## PP_4470 – Transcriptional regulator (Arc domain-containing) in Pseudomonas putida [Q88EJ2]

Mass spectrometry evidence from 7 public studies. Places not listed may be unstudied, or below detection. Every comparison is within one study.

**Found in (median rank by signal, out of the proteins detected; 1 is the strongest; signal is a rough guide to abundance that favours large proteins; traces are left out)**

cultured cells — #1100 of 2100 (4 studies, 580 to 1600)

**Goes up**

Pseudomonas putida KT2440 strain HGL0496 cultured in M9 glucose medium | isoprenol vs no isoprenol | quantified only in 0496 isoprenol (n=3)
Pseudomonas putida KT2440 strain HGL0500 cultured in M9 glucose medium | isoprenol vs no isoprenol | quantified only in 0500 isoprenol (n=3)
Pseudomonas putida KT2440 strain HGL0638 cultured in M9 glucose medium | isoprenol vs no isoprenol | quantified only in 0638 isoprenol (n=3)
Pseudomonas putida KT2440 strain HGL0640 cultured in M9 glucose medium | isoprenol vs no isoprenol | quantified only in 0640 isoprenol (n=3)
Pseudomonas putida KT2440 CRISPRi strains engineered for isoprenol production | CRISPRi PP_0368+PP_0437 vs control strain | 2.6× (n=3)
Pseudomonas putida KT2440 CRISPRi strains engineered for isoprenol production | CRISPRi PP_0368+PP_0751+PP_0812+PP_0815 vs control strain | 3.3× (n=3)
Pseudomonas putida KT2440 CRISPRi strains engineered for isoprenol production | CRISPRi PP_0368+PP_0751+PP_0812 vs control strain | 2.4× (n=3)
Pseudomonas putida KT2440 CRISPRi strains engineered for isoprenol production | CRISPRi PP_0368+PP_0812+PP_0813+PP_0815 vs control strain | 2.1× (n=3); this study has 8 more such comparisons
Pseudomonas putida KT2440 cells in early exponential growth | 0.2 mM NaF vs no NaF in crcB deletion | 35× (n=3)

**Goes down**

Pseudomonas putida KT2440 cells | 0.5 uM PQQ vs DMSO, start-phase culture | 1.9× (n=4)